== CHLRE_14g632000v5 GrpE protein homolog, Chlamydomonas reinhardtii ==

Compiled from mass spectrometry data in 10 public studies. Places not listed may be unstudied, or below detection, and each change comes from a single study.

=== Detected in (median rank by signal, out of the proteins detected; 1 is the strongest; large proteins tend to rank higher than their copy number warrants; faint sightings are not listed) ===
- cultured cells	rank 1700 of 3100 (8 studies, middle half 1200 to 2200)

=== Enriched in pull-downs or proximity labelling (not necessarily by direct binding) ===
- uL5c-HA pull-down vs untagged control, both after 180 min at 40 °C — anti-HA pull-downs of plastid ribosomes (uL5c-HA) from Chlamydomonas reinhardtii CC-1690 cells vs anti-HA pull-downs from Chlamydomonas reinhardtii CC-1690 cells without HA-tagged protein — quantified only in L5-HA 180 min heat (n=3)
- TurboID-CGE1 pull-down vs mCherry-TurboID, both at ambient temperature — streptavidin pull-downs of biotinylated proteins from Chlamydomonas reinhardtii UVM4 cells — quantified only in CGE1 ambient (n=3)